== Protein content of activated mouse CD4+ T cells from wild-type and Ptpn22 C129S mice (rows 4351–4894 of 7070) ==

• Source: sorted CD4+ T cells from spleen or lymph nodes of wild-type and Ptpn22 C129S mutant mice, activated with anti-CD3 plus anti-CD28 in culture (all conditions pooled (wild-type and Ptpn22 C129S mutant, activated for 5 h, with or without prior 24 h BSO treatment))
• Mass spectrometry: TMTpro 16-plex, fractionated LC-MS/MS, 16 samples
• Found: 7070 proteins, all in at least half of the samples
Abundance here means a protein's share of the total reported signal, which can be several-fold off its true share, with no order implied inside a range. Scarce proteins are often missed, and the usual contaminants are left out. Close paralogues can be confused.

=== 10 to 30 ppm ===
Alanine--tRNA ligase, mitochondrial (Aars2); L-aminoadipate-semialdehyde dehydrogenase-phosphopantetheinyl transferase (Aasdhppt); ATP-binding cassette sub-family G member 3 (Abcg3); Palmitoyl-protein thioesterase ABHD10, mitochondrial (Abhd10); Alpha/beta hydrolase domain-containing protein 17B (Abhd17b); Tyrosine-protein kinase ABL1 (Abl1); Activator of basal transcription 1 (Abt1); Acyl-CoA dehydrogenase family member 11 (Acad11); Acyl-CoA-binding domain-containing protein 5 (Acbd5); Aminoacylase-1 (Acy1).
Disintegrin and metalloproteinase domain-containing protein 17 (Adam17); Adenylate cyclase type 7 (Adcy7); Adhesion G protein-coupled receptor E1 (Adgre1); Mitochondrial inner membrane m-AAA protease component AFG3L1 (Afg3l1); Transcription factor Gibbin (Ahdc1); Activator of 90 kDa heat shock protein ATPase homolog 2 (Ahsa2); Axin interactor, dorsalization-associated protein (Aida); Interferon-inducible protein AIM2 (Aim2); A kinase anchor protein 11 (Akap11); Mitochondrial 10-formyltetrahydrofolate dehydrogenase (Aldh1l2).
Succinate-semialdehyde dehydrogenase, mitochondrial (Aldh5a1); Fructose-bisphosphate aldolase C (Aldoc); E3 ubiquitin-protein ligase AMFR (Amfr); Ankyrin repeat domain-containing protein 27 (Ankrd27); Anoctamin-6 (Ano6); AP-1 complex subunit sigma-1A (Ap1s1); AP-3 complex subunit mu-1 (Ap3m1); Gamma-secretase subunit APH-1A (Aph1a); Aprataxin and PNK-like factor (Aplf); ADP-ribosylation factor 4 (Arf4).
ADP-ribosylation factor-related protein 1 (Arfrp1); Rho GTPase-activating protein 31 (Arhgap31); AT-rich interactive domain-containing protein 5A (Arid5a); ADP-ribosylation factor-like protein 2 (Arl2); Armadillo-like helical domain-containing protein 3 (Armh3); Arylsulfatase A (Arsa); ATPase family AAA domain-containing protein 5 (Atad5); Cyclic AMP-dependent transcription factor ATF-3 (Atf3); Cysteine protease ATG4B (Atg4b); Autophagy protein 5 (Atg5).
V-type proton ATPase subunit S1 (Atp6ap1); Renin receptor (Atp6ap2); All-trans retinoic acid-induced differentiation factor (Atraid); Ataxin-3 (Atxn3); Cell death regulator Aven (Aven); Beta-1,3-galactosyltransferase 6 (B3galt6); Transcription regulator protein BACH2 (Bach2); Ubiquitin carboxyl-terminal hydrolase BAP1 (Bap1); Brain acid soluble protein 1 (Basp1); HMG box transcription factor BBX (Bbx).
Mitochondrial chaperone BCS1 (Bcs1l); Baculoviral IAP repeat-containing protein 2 (Birc2); Tyrosine-protein kinase Blk (Blk); RecQ-like DNA helicase BLM (Blm); Bridge-like lipid transfer protein family member 3B (Bltp3b); BPI fold-containing family A member 2 (Bpifa2); BRCA1-associated protein (Brap); Protein BRICK1 (Brk1); Biotinidase (Btd); BUD13 homolog (Bud13).
C1GALT1-specific chaperone 1 (C1galt1c1); Complement C1q subcomponent subunit C (C1qc); Calcium homeostasis modulator protein 6 (Calhm6); Guided entry of tail-anchored proteins factor CAMLG (Camlg); Cathelicidin antimicrobial peptide (Camp); Soluble calcium-activated nucleotidase 1 (Cant1); Caspase recruitment domain-containing protein 19 (Card19); Capping protein, Arp2/3 and myosin-I linker protein 2 (Carmil2); Carnosine N-methyltransferase (Carnmt1); Probable cysteine--tRNA ligase, mitochondrial (Cars2).
Caspase-2 (Casp2); Caspase-7 (Casp7); Coiled-coil domain-containing protein 137 (Ccdc137); Coiled-coil domain-containing protein 69 (Ccdc69); Coiled-coil domain-containing protein 71 (Ccdc71); Coiled-coil domain-containing protein 82 (Ccdc82); Cyclin-T1 (Ccnt1); Vacuolar fusion protein CCZ1 homolog (Ccz1); Complement decay-accelerating factor, GPI-anchored (Cd55); Early activation antigen CD69 (Cd69).
B-cell antigen receptor complex-associated protein beta chain (Cd79b); CD81 antigen (Cd81); Cyclin-dependent kinase 5 (Cdk5); CDKN2AIP N-terminal-like protein (Cdkn2aipnl); Chromodomain Y-like protein (Cdyl); Chromodomain Y-like protein 2 (Cdyl2); Centrosomal protein of 170 kDa (Cep170); Centrosomal protein 43 (Cep43); Carboxylic ester hydrolase (Ces2g); Centrin-2 (Cetn2).
Centrin-3 (Cetn3); Craniofacial development protein 1 (Cfdp1); Cyclic GMP-AMP synthase (Cgas); Chromodomain-helicase-DNA-binding protein 9 (Chd9); E3 ubiquitin-protein ligase CHFR (Chfr); Choline/ethanolamine kinase (Chkb); Cholesin (Chlsn); Inhibitor of nuclear factor kappa-B kinase subunit alpha (Chuk); Probable cytosolic iron-sulfur protein assembly protein CIAO1 (Ciao1); Methylosome subunit pICln (Clns1a).
C-Maf-inducing protein (Cmip); CKLF-like MARVEL transmembrane domain-containing protein 6 (Cmtm6); CCR4-NOT transcription complex subunit 11 (Cnot11); CCR4-NOT transcription complex subunit 7 (Cnot7); COMM domain-containing protein 2 (Commd2); COMM domain-containing protein 6 (Commd6); COP9 signalosome complex subunit 7b (Cops7b); COP9 signalosome complex subunit 8 (Cops8); Cytochrome c oxidase assembly protein COX20, mitochondrial (Cox20); Cytochrome c oxidase subunit 5A, mitochondrial (Cox5a).
Centrosomal P4.1-associated protein (Cpap); Copine-2 (Cpne2); Protein cereblon (Crbn); Dihydropyrimidinase-related protein 1 (Crmp1); Quinone oxidoreductase-like protein 2 (Cryzl2); CST complex subunit CTC1 (Ctc1); Cytoplasmic tRNA 2-thiolation protein 2 (Ctu2); Protein CUSTOS (Custos); Cytoplasmic FMR1-interacting protein 1 (Cyfip1); Cytochrome P450 2S1 (Cyp2s1).
Cytochrome P450 4F3 (Cyp4f3); Lanosterol 14-alpha demethylase (Cyp51a1); Acyl-CoA-binding protein (Dbi); m7GpppN-mRNA hydrolase (Dcp2); Putative hydrolase DDAH2 (Ddah2); DNA damage-binding protein 2 (Ddb2); Probable ATP-dependent RNA helicase DDX20 (Ddx20); Probable ATP-dependent RNA helicase DDX28 (Ddx28); DENN domain-containing protein 11 (Dennd11); Probable ATP-dependent RNA helicase DHX35 (Dhx35).
Divergent protein kinase domain 1A (Dipk1a); Disks large-associated protein 4 (Dlgap4); DnaJ homolog subfamily B member 12 (Dnajb12); DnaJ homolog subfamily C member 21 (Dnajc21); Dedicator of cytokinesis protein 5 (Dock5); Diphthine methyltransferase (Dph7); Dystonin (Dst); Segment polarity protein dishevelled homolog DVL-2 (Dvl2); Dymeclin (Dym); Dysferlin (Dysf).
Receptor-binding cancer antigen expressed on SiSo cells (Ebag9); Ethylmalonyl-CoA decarboxylase (Echdc1); Eukaryotic translation initiation factor 4E type 2 (Eif4e2); Eukaryotic translation initiation factor 4E type 3 (Eif4e3); RNA polymerase II elongation factor ELL (Ell); Very long chain fatty acid elongase 1 (Elovl1); Elongator complex protein 2 (Elp2); ER membrane protein complex subunit 10 (Emc10); Band 4.1-like protein 1 (Epb41l1); Enhancer of polycomb homolog 1 (Epc1).
Enhancer of polycomb homolog 2 (Epc2); ELKS/Rab6-interacting/CAST family member 1 (Erc1); DNA excision repair protein ERCC-1 (Ercc1); Endoplasmic reticulum-Golgi intermediate compartment protein 2 (Ergic2); Erlin-1 (Erlin1); Protein phosphatase EYA3 (Eya3); FAS-associated death domain protein (Fadd); Glycosaminoglycan xylosylkinase (Fam20b); Protein FAM234A (Fam234a); Protein FAM50A (Fam50a/Fam50b).
Fibrillin-1 (Fbn1); Probable fibrosin-1 (Fbrs); F-box only protein 4 (Fbxo4); F-box/WD repeat-containing protein 11 (Fbxw11); L-fucose kinase (Fcsk); Tyrosine-protein kinase Fgr (Fgr); Filamin A-interacting protein 1-like (Filip1l); Peptidyl-prolyl cis-trans isomerase FKBP2 (Fkbp2); Protein farnesyltransferase subunit beta (Fntb); Protein FosB (Fosb).
Fos-related antigen 2 (Fosl2); FERM domain-containing protein 6 (Frmd6); 40S small subunit processome assembly factor 1 (Fsaf1); FXYD domain-containing ion transport regulator 5 (Fxyd5); UAP56-interacting factor (Fyttd1); Glutamyl-tRNA(Gln) amidotransferase subunit B, mitochondrial (Gatb); Lysosomal acid glucosylceramidase (Gba1); Intron Large complex component GCFC2 (Gcfc2); Glycerophosphodiester phosphodiesterase 1 (Gde1); GDP-D-glucose phosphorylase 1 (Gdpgp1).
Gem (Nuclear organelle) associated protein 4 (Gemin4); ADP-ribosylation factor-binding protein GGA2 (Gga2); Glucose-induced degradation protein 8 homolog (Gid8); GTPase IMAP family member 6 (Gimap6); D-glucuronyl C5-epimerase (Glce); Glomulin (Glmn); Guanine nucleotide-binding protein G(I)/G(S)/G(O) subunit gamma-2 (Gng2); Golgi phosphoprotein 3 (Golph3); Golgi SNAP receptor complex member 1 (Gosr1); Platelet glycoprotein Ib beta chain (Gp1bb).
G patch domain-containing protein 4 (Gpatch4); Protein GPR107 (Gpr107); Protein Aster-A (Gramd1a); Protein Aster-B (Gramd1b); Progranulin (Grn); Glycogen synthase kinase-3 alpha (Gsk3a); GTP-binding protein 8 (Gtpbp8); Translation factor Guf1, mitochondrial (Guf1); Glycogen [starch] synthase, muscle (Gys1); Histocompatibility 2, M region locus 3 (H2-M3).
2-hydroxyacyl-CoA lyase 1 (Hacl1); Histone acetyltransferase type B catalytic subunit (Hat1); HAUS augmin-like complex subunit 5 (Haus5); Histone deacetylase 4 (Hdac4); Protein deacetylase HDAC6 (Hdac6); Hdc homolog, cell cycle regulator (Heca); E3 ubiquitin-protein ligase HERC2 (Herc2); 3-hydroxyisobutyrate dehydrogenase, mitochondrial (Hibadh); Huntingtin-interacting protein 1 (Hip1); Biotin--protein ligase (Hlcs).
Abasic site processing protein HMCES (Hmces); BLOC-2 complex member HPS3 (Hps3); GTPase HRas (Hras); Voltage-gated hydrogen channel 1 (Hvcn1); Iron-sulfur cluster assembly factor IBA57, mitochondrial (Iba57); Interferon induced protein with tetratricpeptide repeats 1B like 1 (Ifit1bl1); Interferon-induced protein with tetratricopeptide repeats 3 (Ifit3); Insulin-like growth factor 1 receptor (Igf1r); Insulin-like growth factor 2 (Igf2); Interferon-inducible GTPase 1 (Iigp1).
Inhibitor of growth protein 3 (Ing3); Importin-11 (Ipo11); Interleukin-1 receptor-associated kinase-like 2 (Irak2); Interferon regulatory factor 2 (Irf2); Immunity-related GTPase family Q protein (Irgq); IST1 homolog (Ist1); Integrin alpha-2 (Itga2); Integrin alpha-E (Itgae); Integrin beta-1-binding protein 1 (Itgb1bp1); Tyrosine-protein kinase JAK2 (Jak2).
Tyrosine-protein kinase JAK3 (Jak3); Histone acetyltransferase KAT2A (Kat2a); BTB/POZ domain-containing adapter for CUL3-mediated RhoA degradation protein 3 (Kctd10); Lysine-specific demethylase 4A (Kdm4a); 3-ketodihydrosphingosine reductase (Kdsr); Protein KHNYN (Khnyn); Dyslexia-associated protein KIAA0319-like protein (Kiaa0319l); Kinesin-like protein KIF15 (Kif15); Kinesin light chain 2 (Klc2); Kinesin light chain 3 (Klc3).
Kinetochore-associated protein 1 (Kntc1); Importin subunit alpha-7 (Kpna6); Kynurenine--oxoglutarate transaminase 1 (Kyat1); Ragulator complex protein LAMTOR2 (Lamtor2); Leucine carboxyl methyltransferase 1 (Lcmt1); Legumain (Lgmn); Hormone-sensitive lipase (Lipe); Lipase maturation factor 2 (Lmf2); Leucine-rich repeat-containing protein 41 (Lrrc41); Volume-regulated anion channel subunit LRRC8A (Lrrc8a).
Lanosterol synthase (Lss); Protein LTV1 homolog (Ltv1); Endoplasmic reticulum mannosyl-oligosaccharide 1,2-alpha-mannosidase (Man1b1); Amine oxidase [flavin-containing] A (Maoa); Dual specificity mitogen-activated protein kinase kinase 7 (Map2k7); Mitogen-activated protein kinase kinase kinase 5 (Map3k5); MAP7 domain-containing protein 1 (Map7d1); Mitogen-activated protein kinase 9 (Mapk9); Meiosis regulator and mRNA stability factor 1 (Marf1); Methionine--tRNA ligase, mitochondrial (Mars2).
Megakaryocyte-associated tyrosine-protein kinase (Matk); MAU2 chromatid cohesion factor homolog (Mau2); Acyl-coenzyme A thioesterase MBLAC2 (Mblac2); Mediator of RNA polymerase II transcription subunit 13 (Med13); Mediator of RNA polymerase II transcription subunit 15 (Med15); Mediator of RNA polymerase II transcription subunit 27 (Med27); Mediator of RNA polymerase II transcription subunit 31 (Med31); Myocyte-specific enhancer factor 2A (Mef2a/Mef2c); tRNA (guanine-N(7)-)-methyltransferase (Mettl1); eEF1A lysine and N-terminal methyltransferase (Mettl13).
RNA N(6)-adenosine-methyltransferase METTL16 (Mettl16); Lactadherin (Mfge8); MICAL-like protein 1 (Micall1); Calcium uptake protein 2, mitochondrial (Micu2); Myeloid leukemia factor 2 (Mlf2); MOB kinase activator 3A (Mob3a); Mortality factor 4-like protein 2 (Morf4l2); Mannose-P-dolichol utilization defect 1 protein (Mpdu1); Mannose-6-phosphate isomerase (Mpi); rRNA methyltransferase 1, mitochondrial (Mrm1).
Large ribosomal subunit protein uL13m (Mrpl13); Large ribosomal subunit protein bL17m (Mrpl17); Large ribosomal subunit protein mL41 (Mrpl41); Large ribosomal subunit protein mL43 (Mrpl43); Large ribosomal subunit protein mL46 (Mrpl46); Large ribosomal subunit protein mL49 (Mrpl49); Small ribosomal subunit protein uS17m (Mrps17); Small ribosomal subunit protein uS5m (Mrps5); Myocardin-related transcription factor B (Mrtfb); ATP synthase F(0) complex subunit 8 (Mtatp8).
Mitochondrial carrier homolog 1 (Mtch1); Phosphatidylinositol-3,5-bisphosphate 3-phosphatase MTMR3 (Mtmr3); Phosphatidylinositol-3,5-bisphosphate 3-phosphatase MTMR6 (Mtmr6); Myotubularin-related protein 9 (Mtmr9); Mitochondrial transcription rescue factor 1 (Mtres1); Unconventional myosin-Id (Myo1d); Myoferlin (Myof); Myomesin 2 (Myom2); N-alpha-acetyltransferase 30 (Naa30); N-acetyl-D-glucosamine kinase (Nagk).
Condensin-2 complex subunit D3 (Ncapd3); Neurochondrin (Ncdn); Neutrophil cytosol factor 4 (Ncf4); Nck-associated protein 5-like (Nckap5l); Protein NDRG3 (Ndrg3); Bifunctional heparan sulfate N-deacetylase/N-sulfotransferase 1 (Ndst1); NADH dehydrogenase [ubiquinone] 1 alpha subcomplex subunit 3 (Ndufa3); Nuclear factor of activated T-cells, cytoplasmic 3 (Nfatc3); NF-kappa-B inhibitor epsilon (Nfkbie); Transcriptional repressor NF-X1 (Nfx1).
Nucleoside diphosphate kinase homolog 7 (Nme7); Neuropilin-1 (Nrp1); tRNA (cytosine(72)-C(5))-methyltransferase NSUN6 (Nsun6); Cancer-related nucleoside-triphosphatase homolog (Ntpcr); Nucleoredoxin (Nxn); Prolyl 3-hydroxylase OGFOD1 (Ogfod1); Oxysterol-binding protein-related protein 5 (Osbpl5); P2X purinoceptor 4 (P2rx4); P2X purinoceptor 7 (P2rx7); Prolyl 4-hydroxylase subunit alpha-1 (P4ha1).
Platelet-activating factor acetylhydrolase IB subunit alpha2 (Pafah1b2); PALM2-AKAP2 fusion protein (Pakap); Peroxisomal N(1)-acetyl-spermine/spermidine oxidase (Paox); Beta-parvin (Parvb); InaD-like protein (Patj); PAX-interacting protein 1 (Paxip1); Poly(rC)-binding protein 3 (Pcbp3); Polycomb group RING finger protein 6 (Pcgf6); Protein-L-isoaspartate O-methyltransferase domain-containing protein 2 (Pcmtd2); Choline-phosphate cytidylyltransferase A (Pcyt1a).
Programmed cell death protein 7 (Pdcd7); Pyridoxal-dependent decarboxylase domain-containing protein 1 (Pdxdc1); PDZ domain-containing protein 8 (Pdzd8); Peroxisomal trans-2-enoyl-CoA reductase (Pecr); Peroxisomal membrane protein 11B (Pex11b); Peroxisomal membrane protein PEX13 (Pex13); Peroxisomal biogenesis factor 3 (Pex3); Peroxisomal targeting signal 1 receptor (Pex5); 6-phosphofructo-2-kinase/fructose-2,6-bisphosphatase 4 (Pfkfb4); Polyhomeotic-like protein 2 (Phc2).
PHD and RING finger domain-containing protein 1 (Phrf1); Phosphatidylinositol 4-kinase type 2-alpha (Pi4k2a); Phosphatidylinositol N-acetylglucosaminyltransferase subunit H (Pigh); PIH1 domain-containing protein 1 (Pih1d1); Phosphatidylinositol 4-phosphate 3-kinase C2 domain-containing subunit alpha (Pik3c2a); Phosphatidylinositol 4-phosphate 5-kinase type-1 gamma (Pip5k1c); Paired immunoglobulin-like receptor B (Pirb); Pleckstrin homology domain-containing family F member 2 (Plekhf2); Arginine/serine-rich protein PNISR (Pnisr); Patatin-like phospholipase domain-containing protein 6 (Pnpla6).
POC1 centriolar protein homolog A (Poc1a); DNA polymerase delta subunit 2 (Pold2); DNA-directed RNA polymerase I subunit RPA43 (Polr1f); DNA-directed RNA polymerase III subunit RPC4 (Polr3d); DNA-directed RNA polymerase III subunit RPC7-like (Polr3gl); DNA-directed RNA polymerase, mitochondrial (Polrmt); Ribonuclease P protein subunit p20 (Pop7); Protection of telomeres protein 1 (Pot1b); E3 ubiquitin-protein ligase PPP1R11 (Ppp1r11); Serine/threonine-protein phosphatase 2A regulatory subunit B'' subunit gamma (Ppp2r3c).
5'-AMP-activated protein kinase subunit gamma-2 (Prkag2); Interferon-inducible double-stranded RNA-dependent protein kinase activator A (Prkra); Protein arginine N-methyltransferase 9 (Prmt9); Pre-mRNA-processing factor 39 (Prpf39); Proline-rich protein 12 (Prr12); Proteasome activator complex subunit 4 (Psme4); Proteasome assembly chaperone 2 (Psmg2); Pentatricopeptide repeat-containing protein 1, mitochondrial (Ptcd1); Putative peptidyl-tRNA hydrolase PTRHD1 (Ptrhd1); 6-pyruvoyl tetrahydrobiopterin synthase (Pts).
Pituitary tumor-transforming gene 1 protein-interacting protein (Pttg1ip); tRNA pseudouridine(38/39) synthase (Pus3); Glycogen phosphorylase, liver form (Pygl); Pygopus 2 (Pygo2); Uncharacterized protein CXorf38 homolog (Q8C5K5); R3H domain containing 1 (R3hdm1); Ras-related protein Rab-33B (Rab33b); Prenylated Rab acceptor protein 1 (Rabac1); Rab5 GDP/GTP exchange factor (Rabgef1); Geranylgeranyl transferase type-2 subunit beta (Rabggtb).
Cell cycle checkpoint protein RAD17 (Rad17); E3 ubiquitin-protein ligase RAD18 (Rad18); Helicase ARIP4 (Rad54l2); Ral GTPase-activating protein subunit beta (Ralgapb); Ras-related protein Rap-1A (Rap1a); Ras-related protein Rap-2c (Rap2c/Rap2a); Ras GTPase-activating protein 4 (Rasa4); Ribokinase (Rbks); RNA-binding motif, single-stranded-interacting protein 1 (Rbms1); RNA-binding motif protein, X chromosome (Rbmx).
RNA-binding motif protein, X-linked 2 (Rbmx2); RCC1 and BTB domain-containing protein 1 (Rcbtb1); RCC1 and BTB domain-containing protein 2 (Rcbtb2); Reticulocalbin-1 (Rcn1); Arginine-glutamic acid dipeptide repeats protein (Rere); Retroelement silencing factor 1 (Resf1); Required for excision 1-B domain-containing protein (Rex1bd); Regucalcin (Rgn); RAD50-interacting protein 1 (Rint1); Regulator of microtubule dynamics protein 3 (Rmdn3).
2-5A-dependent ribonuclease (Rnasel); E3 ubiquitin-protein ligase RNF170 (Rnf170); E3 ubiquitin-protein ligase RNF25 (Rnf25); RING-box protein 2 (Rnf7); Replication protein A 14 kDa subunit (Rpa3); RNA polymerase II-associated protein 1 (Rpap1); Large ribosomal subunit protein P1 (Rplp1); Pseudouridylate synthase RPUSD2 (Rpusd2); Ras-related protein R-Ras (Rras); Serine/Arginine-related protein 53 (Rsrc1).
RUN and FYVE domain-containing protein 2 (Rufy2); RWD domain-containing protein 4 (Rwdd4); Retinoic acid receptor RXR-beta (Rxrb); Saccharopine dehydrogenase-like oxidoreductase (Sccpdh); Protein SCO1 homolog, mitochondrial (Sco1); Succinate dehydrogenase cytochrome b560 subunit, mitochondrial (Sdhc); SEC24 homolog D, COPII coat complex component (Sec24d); Selenocysteine insertion sequence-binding protein 2-like (Secisbp2l); Thioredoxin reductase-like selenoprotein T (Selenot); L-selectin (Sell).
Sentrin-specific protease 6 (Senp6); Serine hydrolase-like protein (Serhl); Serine incorporator 3 (Serinc3); Splicing factor 3B subunit 5 (Sf3b5); Swi5-dependent recombination DNA repair protein 1 homolog (Sfr1); SH3 and PX domain-containing protein 2A (Sh3pxd2a); Sharpin (Sharpin); SHC-transforming protein 1 (Shc1); E3 ubiquitin-protein ligase SHPRH (Shprh); Sialoadhesin (Siglec1).
Serine/threonine-protein kinase SIK3 (Sik3); NAD-dependent protein deacetylase sirtuin-2 (Sirt2); NAD-dependent protein deacylase sirtuin-5, mitochondrial (Sirt5); Solute carrier family 12 member 6 (Slc12a6); Solute carrier family 12 member 9 (Slc12a9); Mitochondrial dicarboxylate carrier (Slc25a10); Mitochondrial adenyl nucleotide antiporter SLC25A25 (Slc25a25); Solute carrier family 35 member E1 (Slc35e1); Band 3 anion transport protein (Slc4a1); High affinity cationic amino acid transporter 1 (Slc7a1).
Ribosome biogenesis protein SLX9 homolog (Slx9); Mothers against decapentaplegic homolog 2 (Smad2); Nonsense-mediated mRNA decay factor SMG5 (Smg5); Small nuclear ribonucleoprotein Sm D1 (Snrpd1); Sorting nexin-18 (Snx18); Sorting nexin-3 (Snx3); Spastin (Spast); Spermatogenesis-associated protein 6 (Spata6); Spatacsin (Spg11); Spectrin beta chain, erythrocytic (Sptb).
SRSF protein kinase 2 (Srpk2); Protein phosphatase Slingshot homolog 2 (Ssh2); STAM-binding protein (Stambp); Signal-transducing adaptor protein 1 (Stap1); STARD3 N-terminal-like protein (Stard3nl); Double-stranded RNA-binding protein Staufen homolog 1 (Stau1); Stefin-3 (Stfa3); Serine/threonine-protein kinase 11-interacting protein (Stk11ip); Stathmin (Stmn1); Steryl-sulfatase (Sts).
Syntaxin-17 (Stx17); Surfeit locus protein 2 (Surf2); Synaptophysin-like protein 1 (Sypl1); Synaptotagmin-like protein 1 (Sytl1); SUZ RNA-binding domain-containing (Szrd1); Transcription initiation factor TFIID subunit 3 (Taf3); Protein TANC1 (Tanc1); TRAF family member-associated NF-kappa-B activator (Tank); TBC1 domain family, member 22B (Tbc1d22b); TBC1 domain family member 5 (Tbc1d5).
Tubulin-specific chaperone E (Tbce); Thromboxane-A synthase (Tbxas1); Transcription elongation factor A N-terminal and central domain-containing protein 2 (Tceanc2); Trichoplein keratin filament-binding protein (Tchp); Dimethyladenosine transferase 1, mitochondrial (Tfb1m); Trimethylguanosine synthase (Tgs1); tRNA (32-2'-O)-methyltransferase regulator THADA (Thada); Rho guanine nucleotide exchange factor TIAM1 (Tiam1); Tigger transposable element-derived protein 2 (Tigd2); Protein timeless homolog (Timeless).
Transmembrane 9 superfamily member 1 (Tm9sf1); Transmembrane emp24 domain-containing protein 3 (Tmed3); Transmembrane emp24 domain-containing protein 4 (Tmed4); Transmembrane protein 120A (Tmem120a); Putative divalent cation/proton antiporter TMEM165 (Tmem165); Transmembrane protein 19 (Tmem19); Transmembrane protein 41B (Tmem41b); Transmembrane protein 87A (Tmem87a); Tumor necrosis factor receptor superfamily member 26 (Tnfrsf26); Traf2 and NCK-interacting protein kinase (Tnik).
Tensin-3 (Tns3); Toll-interacting protein (Tollip); Target of Myb1 membrane trafficking protein (Tom1); Tropomyosin alpha-1 chain (Tpm1); TNF receptor-associated factor 1 (Traf1); Trafficking protein particle complex subunit 1 (Trappc1); T-cell receptor beta chain V region C5 (Trbv13-3); Tripartite motif-containing protein 26 (Trim26); E3 ubiquitin-protein ligase TRIM32 (Trim32); TRIO and F-actin-binding protein (Triobp).
Activating signal cointegrator 1 (Trip4); tRNA (guanine(26)-N(2))-dimethyltransferase (Trmt1); Tumor protein p53-inducible protein 11 (Trp53i11); tRNA-splicing endonuclease subunit Sen2 (Tsen2); tRNA-splicing endonuclease subunit Sen54 (Tsen54); Tetratricopeptide repeat protein 27 (Ttc27); Tetratricopeptide repeat protein 39B (Ttc39b); Tetratricopeptide repeat protein 9C (Ttc9c); Transcription termination factor 2 (Ttf2); Tubulin gamma-1 chain (Tubg1).
Gamma-tubulin complex component 4 (Tubgcp4); Dolichyl-diphosphooligosaccharide--protein glycosyltransferase subunit TUSC3 (Tusc3); Ubiquitin-conjugating enzyme E2 G1 (Ube2g1); Ubiquitin/ISG15-conjugating enzyme E2 L6 (Ube2l6/Uvrag); Ubiquitin-conjugating enzyme E2 Q1 (Ube2q1); Ubiquitin conjugation factor E4 A (Ube4a); Protein unc-119 homolog A (Unc119); Unconventional prefoldin RPB5 interactor (Uri1); Ubiquitin carboxyl-terminal hydrolase 34 (Usp34); Vitamin K epoxide reductase complex subunit 1-like protein 1 (Vkorc1l1).
Tryptophan--tRNA ligase, mitochondrial (Wars2); WW domain-binding protein 2 (Wbp2); WD repeat-containing protein 11 (Wdr11); GATOR2 complex protein WDR24 (Wdr24); WD repeat domain phosphoinositide-interacting protein 4 (Wdr45); GATOR2 complex protein WDR59 (Wdr59); WD repeat-containing protein 89 (Wdr89); NEDD4-like E3 ubiquitin-protein ligase WWP2 (Wwp2); XIAP-associated factor 1 (Xaf1); Exportin-6 (Xpo6).
Protein YIPF5 (Yipf5); Zinc finger and BTB domain containing 2 (Zbtb2); Protein archease (Zbtb8os); Zinc finger CCCH domain-containing protein 10 (Zc3h10); Probable ribonuclease ZC3H12D (Zc3h12d); Zinc finger CCHC domain-containing protein 17 (Zcchc17); Zinc finger protein 747 (Zfp747); Zinc finger protein 869 (Zfp869); Zinc finger protein-like 1 (Zfpl1); Zinc fingers and homeoboxes protein 3 (Zhx3).
Zinc finger protein OZF (Znf146); Zinc finger protein 593 (Znf593); Zinc finger protein 687 (Znf687); Outer kinetochore KNL1 complex subunit ZWINT (Zwint).